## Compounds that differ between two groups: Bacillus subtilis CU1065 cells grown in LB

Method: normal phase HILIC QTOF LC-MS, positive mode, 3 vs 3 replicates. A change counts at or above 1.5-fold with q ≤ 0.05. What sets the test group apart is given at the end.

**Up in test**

| compound | fold change | consistent replicates |
| --- | --- | --- |
| Galactono-1,4-lactone | 2.4-fold | 3/3 |
| Citrulline | 2.2-fold | 3/3 |
| Ribose 5-phosphate | 2-fold | 3/3 |
| Galactosylglycerol | 2-fold | 3/3 |
| N-Formylmethionine | 1.8-fold | 3/3 |
| Acetylornithine | 1.7-fold | 3/3 |

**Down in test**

| molecule | fold change | consistent replicates |
| --- | --- | --- |
| S-Adenosylmethionine | 2.6-fold | 3/3 |
| 5'-Methylthioadenosine | 2.1-fold | 3/3 |
| cAMP | 1.9-fold | 3/3 |
| O-Acetylhomoserine | 1.8-fold | 3/3 |
| NAD+ | 1.7-fold | 3/3 |
| Methylhistidine | 1.6-fold | 3/3 |

The two groups: 0.15 mM MnCl2 vs untreated. Wild-type Bacillus subtilis (strain CU1065, a derivative of 168) was grown in LB broth and exposed to 0.15 mM manganese chloride for one hour or left untreated. Polar metabolites were extracted in cold acetonitrile, methanol and water, then measured by hydrophilic-interaction LC-MS in positive ion mode. Excess manganese can displace magnesium or iron from enzyme active sites (mismetalation), which disrupts metabolic pathways even in cells that can export the metal.

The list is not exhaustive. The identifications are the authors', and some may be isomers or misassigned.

S-adenosylmethionine, 5'-methylthioadenosine and O-acetylhomoserine are all lower after manganese exposure, pointing to the methionine and methyl-donor cycle. The arginine-pathway intermediates citrulline and acetylornithine are higher. Several sugar names rest on accurate mass alone and should be read as tentative.